## CHLRE_03g190100v5 (Eukaryotic translation initiation factor 3 subunit B) in Chlamydomonas reinhardtii

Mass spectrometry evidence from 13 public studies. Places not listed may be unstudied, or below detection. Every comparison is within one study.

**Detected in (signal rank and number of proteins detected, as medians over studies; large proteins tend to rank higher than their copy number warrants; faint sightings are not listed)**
cultured cells  #550 of 2600 (11 studies, middle half 310 to 670)

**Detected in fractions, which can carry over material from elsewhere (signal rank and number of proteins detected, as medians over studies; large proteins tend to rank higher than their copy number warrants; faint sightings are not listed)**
cultured cells, membranes  #100 of 1800 (1 study)
cultured cells, thylakoids  #390 of 2200 (1 study)